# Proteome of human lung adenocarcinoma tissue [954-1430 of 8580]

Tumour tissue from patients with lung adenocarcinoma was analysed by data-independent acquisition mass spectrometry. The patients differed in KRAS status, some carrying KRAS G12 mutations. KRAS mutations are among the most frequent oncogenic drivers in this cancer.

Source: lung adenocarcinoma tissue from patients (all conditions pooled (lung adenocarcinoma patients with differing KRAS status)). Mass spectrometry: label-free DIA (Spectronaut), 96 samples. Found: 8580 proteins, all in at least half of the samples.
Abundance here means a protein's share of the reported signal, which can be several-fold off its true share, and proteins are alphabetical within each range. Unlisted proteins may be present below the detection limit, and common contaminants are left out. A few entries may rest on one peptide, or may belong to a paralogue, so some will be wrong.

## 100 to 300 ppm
symbol,protein name
A1BG,Alpha-1B-glycoprotein
ABCF1,ATP-binding cassette sub-family F member 1
ABHD10,"Palmitoyl-protein thioesterase ABHD10, mitochondrial"
ACOT1,Acyl-coenzyme A thioesterase 1
ACSL3,Fatty acid CoA ligase Acsl3
ACTR1B,Beta-centractin
ADD3,Gamma-adducin
AGT,Angiotensinogen
AK3,"GTP:AMP phosphotransferase AK3, mitochondrial"
AKR7A2,Aflatoxin B1 aldehyde reductase member 2
AKR7A3,Aldo-keto reductase family 7 member A3
ALAD,Delta-aminolevulinic acid dehydratase
ALDH3B1,Aldehyde dehydrogenase family 3 member B1
AP1G1,AP-1 complex subunit gamma-1
AP2A1,AP-2 complex subunit alpha-1
AP2A2,AP-2 complex subunit alpha-2
APEH,Acylamino-acid-releasing enzyme
API5,Apoptosis inhibitor 5
APOE,Apolipoprotein E
APOO,MICOS complex subunit MIC26
ARL8B,ADP-ribosylation factor-like protein 8B
ASL,Argininosuccinate lyase
ATIC,Bifunctional purine biosynthesis protein ATIC
ATL3,Atlastin-3
ATP5MK,"ATP synthase F(0) complex subunit k, mitochondrial"
ATP5PB,"ATP synthase peripheral stalk subunit b, mitochondrial"
ATP6V0A1,V-type proton ATPase 116 kDa subunit a 1
ATP6V1C1,V-type proton ATPase subunit C 1
ATP6V1E1,V-type proton ATPase subunit E 1
ATP6V1G1,V-type proton ATPase subunit G 1
AZGP1,Zinc-alpha-2-glycoprotein
BAX,Apoptosis regulator BAX
BCAM,Basal cell adhesion molecule
BDH2,Dehydrogenase/reductase SDR family member 6
BLMH,Bleomycin hydrolase
BPNT1,"3'(2'),5'-bisphosphate nucleotidase 1"
BTF3L4,Transcription factor BTF3 homolog 4
BUB3,Mitotic checkpoint protein BUB3
C11orf68,UPF0696 protein C11orf68
C1QB,Complement C1q subcomponent subunit B
C1QC,Complement C1q subcomponent subunit C
C4BPA,C4b-binding protein alpha chain
CA3,Carbonic anhydrase 3
CAPS,Calcyphosin
CAST,Calpastatin
CAVIN2,Caveolae-associated protein 2
CCAR2,Cell cycle and apoptosis regulator protein 2
CD14,Monocyte differentiation antigen CD14
CDC37,Hsp90 co-chaperone Cdc37
CDIPT,CDP-diacylglycerol--inositol 3-phosphatidyltransferase
CDK5RAP3,CDK5 regulatory subunit-associated protein 3
CES1,Liver carboxylesterase 1
CFL2,Cofilin-2
CHCHD3,MICOS complex subunit MIC19
CKAP4,Cytoskeleton-associated protein 4
CLIC2,Chloride intracellular channel protein 2
CLIC3,Chloride intracellular channel protein 3
CLIC4,Chloride intracellular channel protein 4
CLIC5,Chloride intracellular channel protein 5
CLINT1,Clathrin interactor 1
CMPK1,UMP-CMP kinase
CMTM3,CKLF-like MARVEL transmembrane domain-containing protein 3
CNN2,Calponin-2
COL14A1,Collagen alpha-1(XIV) chain
COL4A3,Collagen alpha-3(IV) chain
COMT,Catechol O-methyltransferase
COPB1,Coatomer subunit beta
COPS8,COP9 signalosome complex subunit 8
CORO1B,Coronin-1B
CP,Ceruloplasmin
CPA3,Mast cell carboxypeptidase A
CPNE1,Copine-1
CPSF6,Cleavage and polyadenylation specificity factor subunit 6
CPSF7,Cleavage and polyadenylation specificity factor subunit 7
CRACR2B,EF-hand calcium-binding domain-containing protein 4A
CSE1L,Exportin-2
CTBP2,C-terminal-binding protein 2
CTNNA1,Catenin alpha-1
CTNNB1,Catenin beta-1
CTNND1,Catenin delta-1
CYB5B,Cytochrome b5 type B
CYBRD1,Plasma membrane ascorbate-dependent reductase CYBRD1
CYC1,"Cytochrome c1, heme protein, mitochondrial"
CYFIP1,Cytoplasmic FMR1-interacting protein 1
CYP11B2,"Cytochrome P450 11B2, mitochondrial"
DBNL,Drebrin-like protein
DDAH1,"N(G),N(G)-dimethylarginine dimethylaminohydrolase 1"
DDB1,DNA damage-binding protein 1
DDT,D-dopachrome decarboxylase
DDX1,ATP-dependent RNA helicase DDX1
DDX3X,ATP-dependent RNA helicase DDX3X
DERA,Deoxyribose-phosphate aldolase
DIP2B,Disco-interacting protein 2 homolog B
DLAT,"Dihydrolipoyllysine-residue acetyltransferase component of pyruvate dehydrogenase complex, mitochondrial"
DNAJB1,DnaJ homolog subfamily B member 1
DNAJB11,DnaJ homolog subfamily B member 11
DPM1,Dolichol-phosphate mannosyltransferase subunit 1
DPP3,Dipeptidyl peptidase 3
DPP7,Dipeptidyl peptidase 2
DTYMK,Thymidylate kinase
DUSP23,Dual specificity protein phosphatase 23
DYNC1LI2,Cytoplasmic dynein 1 light intermediate chain 2
EEF1E1,Eukaryotic translation elongation factor 1 epsilon-1
EFEMP1,EGF-containing fibulin-like extracellular matrix protein 1
EHD1,EH domain-containing protein 1
EHD3,EH domain-containing protein 3
EIF1,Eukaryotic translation initiation factor 1
EIF3D,Eukaryotic translation initiation factor 3 subunit D
EIF3G,Eukaryotic translation initiation factor 3 subunit G
EIF3M,Eukaryotic translation initiation factor 3 subunit M
EIF4A3,Eukaryotic initiation factor 4A-III
EIF4B,Eukaryotic translation initiation factor 4B
EIF4G2,Eukaryotic translation initiation factor 4 gamma 2
ELOB,Elongin-B
EMD,Emerin
EPB41L2,Band 4.1-like protein 2
EPHA8,Ephrin type-A receptor 8
EPS8L2,Epidermal growth factor receptor kinase substrate 8-like protein 2
ERGIC1,Endoplasmic reticulum-Golgi intermediate compartment protein 1
ESYT1,Extended synaptotagmin-1
F11R,Junctional adhesion molecule A
FABP4,"Fatty acid-binding protein, adipocyte"
FAM162A,Protein FAM162A
FERMT3,Fermitin family homolog 3
FGA,Fibrinogen alpha chain
FKBP11,Peptidyl-prolyl cis-trans isomerase FKBP11
FOLR1,Folate receptor alpha
GALK1,Galactokinase
GDI1,Rab GDP dissociation inhibitor alpha
GFPT1,Glutamine--fructose-6-phosphate aminotransferase [isomerizing] 1
GFPT2,Glutamine--fructose-6-phosphate aminotransferase [isomerizing] 2
GFUS,GDP-L-fucose synthase
GMFG,Glia maturation factor gamma
GNA11,Guanine nucleotide-binding protein subunit alpha-11
GNAI3,Guanine nucleotide-binding protein G(i) subunit alpha-3
GNL1,Guanine nucleotide-binding protein-like 1
GNPDA1,Glucosamine-6-phosphate deaminase 1
GOT1,"Aspartate aminotransferase, cytoplasmic"
GPC3,Glypican-3
GPRC5A,Retinoic acid-induced protein 3
GPS1,COP9 signalosome complex subunit 1
GRB2,Growth factor receptor-bound protein 2
GTF2I,General transcription factor II-I
H6PD,GDH/6PGL endoplasmic bifunctional protein
HACD3,Very-long-chain (3R)-3-hydroxyacyl-CoA dehydratase 3
HADH,"Hydroxyacyl-coenzyme A dehydrogenase, mitochondrial"
HARS1,"Histidine--tRNA ligase, cytoplasmic"
HEXB,Beta-hexosaminidase subunit beta
HIBADH,"3-hydroxyisobutyrate dehydrogenase, mitochondrial"
HK3,Hexokinase-3
HLA-A,"HLA class I histocompatibility antigen, A alpha chain"
HLA-C,"HLA class I histocompatibility antigen, C alpha chain"
HLA-DQB1,"HLA class II histocompatibility antigen, DQ beta 1 chain"
HNMT,Histamine N-methyltransferase
HNRNPAB,Heterogeneous nuclear ribonucleoprotein A/B
HNRNPUL1,Heterogeneous nuclear ribonucleoprotein U-like protein 1
HP1BP3,Heterochromatin protein 1-binding protein 3
HSD17B11,Estradiol 17-beta-dehydrogenase 11
HSD17B4,Peroxisomal multifunctional enzyme type 2
HTATIP2,Protein HTATIP2
HTRA2,"Serine protease HTRA2, mitochondrial"
HYOU1,Hypoxia up-regulated protein 1
IER3IP1,Immediate early response 3-interacting protein 1
IFI16,Gamma-interferon-inducible protein 16
IFI30,Gamma-interferon-inducible lysosomal thiol reductase
IGHV3-35,Probable non-functional immunoglobulin heavy variable 3-35
IGHV5-51,Immunoglobulin heavy variable 5-51
IGHV6-1,Immunoglobulin heavy variable 6-1
IPO7,Importin-7
ISOC1,Isochorismatase domain-containing protein 1
ITIH4,Inter-alpha-trypsin inhibitor heavy chain H4
ITPA,Inosine triphosphate pyrophosphatase
JPT2,Jupiter microtubule associated homolog 2
KNG1,Kininogen-1
KPNA3,Importin subunit alpha-4
KPNA6,Importin subunit alpha-7
KPNB1,Importin subunit beta-1
LAMB2,Laminin subunit beta-2
LAMTOR4,Ragulator complex protein LAMTOR4
LARS1,"Leucine--tRNA ligase, cytoplasmic"
LPCAT2,Lysophosphatidylcholine acyltransferase 2
LRRC59,Leucine-rich repeat-containing protein 59
LSM2,U6 snRNA-associated Sm-like protein LSm2
LSM7,U6 snRNA-associated Sm-like protein LSm7
LXN,Latexin
LYPLAL1,Lysophospholipase-like protein 1
MAOB,Amine oxidase [flavin-containing] B
MAP1S,Microtubule-associated protein 1S
MAPRE1,Microtubule-associated protein RP/EB family member 1
MATR3,Matrin-3
MAVS,Mitochondrial antiviral-signaling protein
MBNL1,Muscleblind-like protein 1
MDH1,"Malate dehydrogenase, cytoplasmic"
MECP2,Methyl-CpG-binding protein 2
MECR,"Enoyl-[acyl-carrier-protein] reductase, mitochondrial"
MFAP2,Microfibrillar-associated protein 2
MOB1B,MOB kinase activator 1B
MPST,3-mercaptopyruvate sulfurtransferase
MRC1,Macrophage mannose receptor 1
MRPS23,Small ribosomal subunit protein mS23
MT-CYB,Cytochrome b
MTHFD1,"C-1-tetrahydrofolate synthase, cytoplasmic"
MYG1,MYG1 exonuclease
MYH14,Myosin-14
MYO1B,Unconventional myosin-Ib
NAGA,Alpha-N-acetylgalactosaminidase
NDUFA13,NADH dehydrogenase [ubiquinone] 1 alpha subcomplex subunit 13
NDUFA2,NADH dehydrogenase [ubiquinone] 1 alpha subcomplex subunit 2
NDUFV2,"NADH dehydrogenase [ubiquinone] flavoprotein 2, mitochondrial"
NECAP2,Adaptin ear-binding coat-associated protein 2
NEDD8,Ubiquitin-like protein NEDD8
NIPSNAP3A,Protein NipSnap homolog 3A
NIT1,Deaminated glutathione amidase
NMT1,Glycylpeptide N-tetradecanoyltransferase 1
NNMT,Nicotinamide N-methyltransferase
NT5C,"5'(3')-deoxyribonucleotidase, cytosolic type"
NTPCR,Cancer-related nucleoside-triphosphatase
NUCKS1,Nuclear ubiquitous casein and cyclin-dependent kinase substrate 1
NUDT16,U8 snoRNA-decapping enzyme
OCIAD1,OCIA domain-containing protein 1
OLA1,Obg-like ATPase 1
ORM2,Alpha-1-acid glycoprotein 2
OSTC,Oligosaccharyltransferase complex subunit OSTC
OTUB1,Ubiquitin thioesterase OTUB1
PACSIN2,Protein kinase C and casein kinase substrate in neurons protein 2
PAFAH1B1,Platelet-activating factor acetylhydrolase IB subunit beta
PAICS,Bifunctional phosphoribosylaminoimidazole carboxylase/phosphoribosylaminoimidazole succinocarboxamide synthetase
PALLD,Palladin
PAPSS2,Bifunctional 3'-phosphoadenosine 5'-phosphosulfate synthase 2
PARP1,Poly [ADP-ribose] polymerase 1
PAXX,Protein PAXX
PBXIP1,Pre-B-cell leukemia transcription factor-interacting protein 1
PCBP3,Poly(rC)-binding protein 3
PCK2,"Phosphoenolpyruvate carboxykinase [GTP], mitochondrial"
PDCD4,Programmed cell death protein 4
PDHB,"Pyruvate dehydrogenase E1 component subunit beta, mitochondrial"
PDLIM7,PDZ and LIM domain protein 7
PDXDC1,Pyridoxal-dependent decarboxylase domain-containing protein 1
PDXK,Pyridoxal kinase
PFKP,"ATP-dependent 6-phosphofructokinase, platelet type"
PGAM5,"Serine/threonine-protein phosphatase PGAM5, mitochondrial"
PGM2,Phosphopentomutase
PGM5,Phosphoglucomutase-like protein 5
PGP,Glycerol-3-phosphate phosphatase
PLBD1,Phospholipase B-like 1
PLBD2,Putative phospholipase B-like 2
PLOD3,Multifunctional procollagen lysine hydroxylase and glycosyltransferase LH3
PMPCA,Mitochondrial-processing peptidase subunit alpha
PODXL,Podocalyxin
PPME1,Protein phosphatase methylesterase 1
PPP1CB,Serine/threonine-protein phosphatase PP1-beta catalytic subunit
PPP2CB,Serine/threonine-protein phosphatase 2A catalytic subunit beta isoform
PRAF2,PRA1 family protein 2
PRKAA1,5'-AMP-activated protein kinase catalytic subunit alpha-1
PRKAR2B,cAMP-dependent protein kinase type II-beta regulatory subunit
PRMT5,Protein arginine N-methyltransferase 5
PSMA2,Proteasome subunit alpha type-2
PSMA7,Proteasome subunit alpha type-7
PSMB10,Proteasome subunit beta type-10
PSMC3,26S proteasome regulatory subunit 6A
PSMC5,26S proteasome regulatory subunit 8
PSMD1,26S proteasome non-ATPase regulatory subunit 1
PSMD12,26S proteasome non-ATPase regulatory subunit 12
PSMD3,26S proteasome non-ATPase regulatory subunit 3
PSMD6,26S proteasome non-ATPase regulatory subunit 6
PSME2,Proteasome activator complex subunit 2
PTGIS,Prostacyclin synthase
PTPN1,Tyrosine-protein phosphatase non-receptor type 1
PYGB,"Glycogen phosphorylase, brain form"
QARS1,Glutamine--tRNA ligase
RAB10,Ras-related protein Rab-10
RAB22A,Ras-related protein Rab-22A
RAB27B,Ras-related protein Rab-27B
RAB32,Ras-related protein Rab-32
RAB34,
RAB6A,Ras-related protein Rab-6A
RABGGTA,Geranylgeranyl transferase type-2 subunit alpha
RABL6,Rab-like protein 6
RAD23B,UV excision repair protein RAD23 homolog B
RAP2A,Ras-related protein Rap-2a
RBM3,RNA-binding protein 3
RBPMS,RNA-binding protein with multiple splicing
RCN1,Reticulocalbin-1
RELA,Transcription factor p65
RNASE2,Non-secretory ribonuclease
RPL18A,Large ribosomal subunit protein eL20
RPL26,Large ribosomal subunit protein uL24
RPRD1B,Regulation of nuclear pre-mRNA domain-containing protein 1B
RPS27,Small ribosomal subunit protein eS27
RTRAF,"RNA transcription, translation and transport factor protein"
SACM1L,Phosphatidylinositol-3-phosphatase SAC1
SARG,Specifically androgen-regulated gene protein
SARS1,"Serine--tRNA ligase, cytoplasmic"
SBDS,Ribosome maturation protein SBDS
SCP2,Sterol carrier protein 2
SDC1,Syndecan-1
SEC23A,Protein transport protein Sec23A
SEC23IP,SEC23-interacting protein
SEC31A,Protein transport protein Sec31A
SEPTIN11,Septin-11
SERPINB9,Serpin B9
SERPINF1,Pigment epithelium-derived factor
SIRPG,Signal-regulatory protein gamma
SLC34A2,Sodium-dependent phosphate transport protein 2B
SLIRP,"SRA stem-loop-interacting RNA-binding protein, mitochondrial"
SNRNP40,U5 small nuclear ribonucleoprotein 40 kDa protein
SNRNP70,U1 small nuclear ribonucleoprotein 70 kDa
SNRPA,U1 small nuclear ribonucleoprotein A
SNRPA1,U2 small nuclear ribonucleoprotein A'
SNRPF,Small nuclear ribonucleoprotein F
SNTB1,Beta-1-syntrophin
SNTB2,Beta-2-syntrophin
SNX12,Sorting nexin-12
SOD3,Extracellular superoxide dismutase [Cu-Zn]
SORD,Sorbitol dehydrogenase
SPR,Sepiapterin reductase
SRM,Spermidine synthase
SRPRB,Signal recognition particle receptor subunit beta
SSR4,Translocon-associated protein subunit delta
SSRP1,FACT complex subunit SSRP1
STMN1,Stathmin
STOML2,"Stomatin-like protein 2, mitochondrial"
SUCLA2,"Succinate--CoA ligase [ADP-forming] subunit beta, mitochondrial"
SUSD2,Sushi domain-containing protein 2
SYNCRIP,Heterogeneous nuclear ribonucleoprotein Q
TAP1,Antigen peptide transporter 1
TAX1BP3,Tax1-binding protein 3
TCERG1,Transcription elongation regulator 1
TFG,Protein TFG
TIMP1,Metalloproteinase inhibitor 1
TMEM123,Porimin
TMEM205,Transmembrane protein 205
TMEM256,Transmembrane protein 256
TMT1A,Thiol S-methyltransferase TMT1A
TNC,Tenascin
TNKS1BP1,182 kDa tankyrase-1-binding protein
TNPO1,Transportin-1
TOLLIP,Toll-interacting protein
TOMM40,Mitochondrial import receptor subunit TOM40 homolog
TOR1AIP1,Torsin-1A-interacting protein 1
TPPP3,Tubulin polymerization-promoting protein family member 3
TRAP1,"Heat shock protein 75 kDa, mitochondrial"
TRAPPC3,Trafficking protein particle complex subunit 3
TRAPPC4,Trafficking protein particle complex subunit 4
TRIM28,Transcription intermediary factor 1-beta
TRIQK,Triple QxxK/R motif-containing protein
TRMT112,Multifunctional methyltransferase subunit TRM112-like protein
TSTD1,Thiosulfate:glutathione sulfurtransferase
TUBA1C,Tubulin alpha-1C chain
TUT7,Terminal uridylyltransferase 7
TWF2,Twinfilin-2
TXNDC12,Thioredoxin domain-containing protein 12
U2AF1,Splicing factor U2AF 35 kDa subunit
UBE2L3,Ubiquitin-conjugating enzyme E2 L3
UBXN1,UBX domain-containing protein 1
USP14,Ubiquitin carboxyl-terminal hydrolase 14
USP5,Ubiquitin carboxyl-terminal hydrolase 5
VCAN,Versican core protein
VKORC1,Vitamin K epoxide reductase complex subunit 1
VPS29,Vacuolar protein sorting-associated protein 29
VPS36,Vacuolar protein-sorting-associated protein 36
WWC3,Protein WWC3
XPNPEP1,Xaa-Pro aminopeptidase 1
XRN2,5'-3' exoribonuclease 2
YES1,Tyrosine-protein kinase Yes
YIF1A,Protein YIF1A

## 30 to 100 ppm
gene,protein
AARS1,"Alanine--tRNA ligase, cytoplasmic"
ABI1,Abl interactor 1
ACAA1,"3-ketoacyl-CoA thiolase, peroxisomal"
ACAD8,"Isobutyryl-CoA dehydrogenase, mitochondrial"
ACO1,Cytoplasmic aconitate hydratase
ACTR1A,Alpha-centractin
ALOX5,Polyunsaturated fatty acid 5-lipoxygenase
AMDHD2,N-acetylglucosamine-6-phosphate deacetylase
AP1B1,AP-1 complex subunit beta-1
ASB15,Ankyrin repeat and SOCS box protein 15
ATP1B3,Sodium/potassium-transporting ATPase subunit beta-3
ATP5PF,"ATP synthase peripheral stalk subunit F6, mitochondrial"
BCAP31,B-cell receptor-associated protein 31
CACYBP,Calcyclin-binding protein
CCT7,T-complex protein 1 subunit eta
CD163,Scavenger receptor cysteine-rich type 1 protein M130
CD9,CD9 antigen
CEPT1,Choline/ethanolaminephosphotransferase 1
CMBL,Carboxymethylenebutenolidase homolog
COPE,Coatomer subunit epsilon
CRK,Adapter molecule crk
CSNK2B,Casein kinase II subunit beta
CTSL,Procathepsin L
CYRIB,CYFIP-related Rac1 interactor B
DARS2,"Aspartate--tRNA ligase, mitochondrial"
DDX19A,ATP-dependent RNA helicase DDX19A
EDF1,Endothelial differentiation-related factor 1
EIF2S3,Eukaryotic translation initiation factor 2 subunit 3
EIF3J,Eukaryotic translation initiation factor 3 subunit J
EIF4G1,Eukaryotic translation initiation factor 4 gamma 1
EMILIN1,EMILIN-1
ENAH,Protein enabled homolog
GCN1,Stalled ribosome sensor GCN1
GLS,"Glutaminase kidney isoform, mitochondrial"
GSTA1,Glutathione S-transferase A1
HINT2,Adenosine 5'-monophosphoramidase HINT2
HPRT1,Hypoxanthine-guanine phosphoribosyltransferase
HRG,Histidine-rich glycoprotein
HS1BP3,HCLS1-binding protein 3
IFI35,Interferon-induced 35 kDa protein
IGHV3-23,Immunoglobulin heavy variable 3-23
IQGAP2,Ras GTPase-activating-like protein IQGAP2
ITGA5,Integrin alpha-5
ITGB1,Integrin beta-1
ITIH1,Inter-alpha-trypsin inhibitor heavy chain H1
ITPR3,"Inositol 1,4,5-trisphosphate-gated calcium channel ITPR3"
LETM1,Mitochondrial proton/calcium exchanger protein
LIPA,Lysosomal acid lipase/cholesteryl ester hydrolase
LRG1,Leucine-rich alpha-2-glycoprotein
LTBP2,Latent-transforming growth factor beta-binding protein 2
MARS1,"Methionine--tRNA ligase, cytoplasmic"
NAMPT,Nicotinamide phosphoribosyltransferase
NAPA,Alpha-soluble NSF attachment protein
NDUFA11,NADH dehydrogenase [ubiquinone] 1 alpha subcomplex subunit 11
NDUFA9,"NADH dehydrogenase [ubiquinone] 1 alpha subcomplex subunit 9, mitochondrial"
NDUFV1,"NADH dehydrogenase [ubiquinone] flavoprotein 1, mitochondrial"
NHERF1,Na(+)/H(+) exchange regulatory cofactor NHE-RF1
NIBAN2,Protein Niban 2
OAT,"Ornithine aminotransferase, mitochondrial"
OGDHL,"2-oxoglutarate dehydrogenase-like, mitochondrial"
PAFAH1B2,Platelet-activating factor acetylhydrolase IB subunit alpha2
PBDC1,Protein PBDC1
PFDN2,Prefoldin subunit 2
PITPNB,Phosphatidylinositol transfer protein beta isoform
PREP,Prolyl endopeptidase
PRG2,Bone marrow proteoglycan
PSMD8,26S proteasome non-ATPase regulatory subunit 8
PTMS,Parathymosin
PTPN6,Tyrosine-protein phosphatase non-receptor type 6
PUF60,Poly(U)-binding-splicing factor PUF60
PYCR1,"Pyrroline-5-carboxylate reductase 1, mitochondrial"
QDPR,Dihydropteridine reductase
QKI,KH domain-containing RNA-binding protein QKI
RAB8A,Ras-related protein Rab-8A
RAB8B,Ras-related protein Rab-8B
RAD23A,UV excision repair protein RAD23 homolog A
RCC2,Protein RCC2
RCN3,Reticulocalbin-3
RPL19,Large ribosomal subunit protein eL19
SART3,"Spliceosome associated factor 3, U4/U6 recycling protein"
SEC22B,Vesicle-trafficking protein SEC22b
SEC24C,Protein transport protein Sec24C
SERPINC1,Antithrombin-III
SF3B6,Splicing factor 3B subunit 6
SHMT2,"Serine hydroxymethyltransferase, mitochondrial"
SLC25A18,Mitochondrial glutamate carrier 2
SLC2A1,"Solute carrier family 2, facilitated glucose transporter member 1"
SNX17,Sorting nexin-17
SPTBN1,"Spectrin beta chain, non-erythrocytic 1"
STK39,STE20/SPS1-related proline-alanine-rich protein kinase
SUCLG1,"Succinate--CoA ligase [ADP/GDP-forming] subunit alpha, mitochondrial"
SWAP70,Switch-associated protein 70
TCIRG1,V-type proton ATPase 116 kDa subunit a 3
THSD7A,Thrombospondin type-1 domain-containing protein 7A
TIMM13,Mitochondrial import inner membrane translocase subunit Tim13
TK2,"Thymidine kinase 2, mitochondrial"
TKFC,Triokinase/FMN cyclase
TM9SF3,Transmembrane 9 superfamily member 3
TMED2,Transmembrane emp24 domain-containing protein 2
TMEM33,Transmembrane protein 33
TMPO,
TNS1,Tensin-1
TOMM22,Mitochondrial import receptor subunit TOM22 homolog
TOMM70,Mitochondrial import receptor subunit TOM70
TPD52,Tumor protein D52
TRIM25,E3 ubiquitin/ISG15 ligase TRIM25
TTR,Transthyretin
VBP1,Prefoldin subunit 3
VDAC3,Non-selective voltage-gated ion channel VDAC3
WDR82,WD repeat-containing protein 82
ZC3HAV1,Zinc finger CCCH-type antiviral protein 1